== Drosophila melanogaster ZnT63C Zinc transporter 63C, isoform F ==

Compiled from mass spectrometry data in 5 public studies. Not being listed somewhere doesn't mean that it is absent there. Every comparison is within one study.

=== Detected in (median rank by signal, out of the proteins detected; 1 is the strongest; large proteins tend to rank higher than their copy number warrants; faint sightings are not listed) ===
* S2R+ cells — #1800 of 4200 (1 study)
* testis — #3500 of 5700 (1 study)

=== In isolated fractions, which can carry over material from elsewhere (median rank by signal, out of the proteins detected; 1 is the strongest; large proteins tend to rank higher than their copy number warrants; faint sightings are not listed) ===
* L2-4 cells, final pellet — #270 of 3300 (1 study)
* L2-4 cells, membranes — #420 of 3900 (1 study)
* L2-4 cells, soluble nuclear extract — #1000 of 3800 (1 study)

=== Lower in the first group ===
* dissected guts of adult male Drosophila melanogaster; P. entomophila infection (16 h) vs uninfected: 2.3x (n=5)
* dissected guts of adult female Drosophila melanogaster; P. entomophila infection (16 h) vs uninfected: 3.6x (n=5)

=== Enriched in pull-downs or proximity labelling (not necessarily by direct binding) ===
* anti-GFP pull-downs from Drosophila S2 cells vs anti-GFP pull-downs from Drosophila S2 cells expressing GFP; detour:GFP pull-down vs GFP alone: quantified only in detour:GFP (n=3)